Pseudomonas putida upp (Uracil phosphoribosyltransferase)

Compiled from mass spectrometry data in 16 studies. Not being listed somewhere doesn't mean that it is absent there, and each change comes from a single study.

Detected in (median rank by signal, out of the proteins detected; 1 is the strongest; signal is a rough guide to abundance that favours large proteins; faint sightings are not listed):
- cultured cells — no. 540 of 2000 (15 studies, middle half 490 to 650)

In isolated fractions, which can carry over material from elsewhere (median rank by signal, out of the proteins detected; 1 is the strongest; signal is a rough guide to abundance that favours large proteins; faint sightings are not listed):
- cultured cells, membranes — no. 510 of 2400 (1 study)

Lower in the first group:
- 0.2 mM NaF vs no NaF in crcB deletion [Pseudomonas putida KT2440 cells in early exponential growth]: 1.6-fold (n=3)